# Miga1, Mitoguardin 1 in Mus musculus

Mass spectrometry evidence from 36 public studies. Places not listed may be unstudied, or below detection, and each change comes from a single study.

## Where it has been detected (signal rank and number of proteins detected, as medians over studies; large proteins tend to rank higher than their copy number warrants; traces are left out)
MIN6 cells: rank 3100 of 8300 (1 study)
striatum: rank 3700 of 8300 (2 studies, 3000 to 4400)
thalamus: rank 4000 of 8800 (1 study)
embryonic stem cells: rank 3400 of 5700 (2 studies, 2400 to 4400)
brain: rank 4100 of 7200 (6 studies, 3700 to 5700)
primary neurons: rank 4700 of 9200 (1 study)
hippocampus: rank 4200 of 7300 (5 studies, 2300 to 4900)
hypothalamus: rank 3900 of 6300 (3 studies, 3400 to 4500)
brain endothelial cells: rank 4200 of 7200 (1 study)
cerebral cortex: rank 4200 of 7000 (5 studies, 2300 to 4600)
hippocampal neurons: rank 4600 of 8000 (1 study)
cerebellum: rank 4200 of 6500 (2 studies, 3400 to 4900)
dorsal root ganglion: rank 5000 of 8800 (2 studies, 4900 to 5000)
prefrontal cortex: rank 4300 of 6200 (1 study)
round spermatids: rank 4600 of 7000 (1 study)
spermatocytes: rank 4700 of 7000 (1 study)
spermatogonia: rank 5100 of 7300 (1 study)

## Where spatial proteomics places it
mitochondrion: E14TG2a cells

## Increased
CD3/CD28 activation for 48 h vs non-stimulated, empty vector [primary CD4+ T cells from mice transduced with an empty vector]: 1.5× (n=4)
oxaliplatin (50 uM, 48 h) vs vehicle [cultured dorsal root ganglion explants of adult wild-type mice]: 1.5× (n=4)

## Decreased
Compound 27 Elovl1 inhibitor (7 days) vs vehicle [membrane fraction of bone marrow cells from INR leukemic mice co-cultured with bone marrow endothelial cells]: 1.8× (n=3)

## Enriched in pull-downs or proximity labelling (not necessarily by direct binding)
APEX2-CDK3 proximity labeling vs control AAV [biotin-phenol proximity-labeled streptavidin pull-downs from AAV-infected primary mouse cortical neurons]: 4.4× (n=3)
PSD95 intrabody-TurboID vs control TurboID, AppNL-G-F mice, 1 month [biotinylated proteins captured from hippocampal CA1 pyramidal neurons of mice]: quantified only in APP 1m PSD95 (n=4)